## Nuclear protein localization protein 4 homolog (Npl4) in Drosophila melanogaster

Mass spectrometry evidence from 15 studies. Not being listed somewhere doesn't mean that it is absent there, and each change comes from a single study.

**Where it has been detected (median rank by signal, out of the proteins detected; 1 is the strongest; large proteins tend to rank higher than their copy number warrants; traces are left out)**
• preblastoderm embryo extract	no. 430 of 2500 (1 study)
• testis	no. 780 of 5700 (1 study)
• embryo	no. 690 of 1600 (1 study)
• S2R+ cells	no. 1100 of 4200 (1 study)
• prepupa	no. 1500 of 6900 (1 study)
• head	no. 1600 of 5300 (3 studies, 1600 to 2100)
• whole body	no. 1600 of 4900 (2 studies)
• midgut	no. 1200 of 2400 (1 study)
• larva	no. 2000 of 5100 (2 studies)

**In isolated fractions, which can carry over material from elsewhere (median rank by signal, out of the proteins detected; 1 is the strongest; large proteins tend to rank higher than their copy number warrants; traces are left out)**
• S2 cells, lipid droplets	no. 480 of 4100 (1 study)

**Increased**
• P. entomophila infection (16 h) vs uninfected — dissected guts of adult female Drosophila melanogaster — 2.1x (n=5)

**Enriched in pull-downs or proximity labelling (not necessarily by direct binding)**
• cytosolic V5-TurboID vs lacZ without TurboID — NeutrAvidin pull-downs of biotinylated proteins from fat body of Drosophila melanogaster larvae 0 h after wing imaginal disc ablation — 3.3x (n=3)
• cytosolic V5-TurboID vs lacZ without TurboID — NeutrAvidin pull-downs of biotinylated proteins from fat body of non-ablated Drosophila melanogaster larvae, sampled at the 0 h time point — quantified only in cytosolic V5-TurboID (n=3)
• Cmb:GFP with GFP nanobody-TurboID vs flies without Cmb:GFP — streptavidin pull-downs from testes lysates of Drosophila expressing GFP nanobody-TurboID — 2.7x (n=3)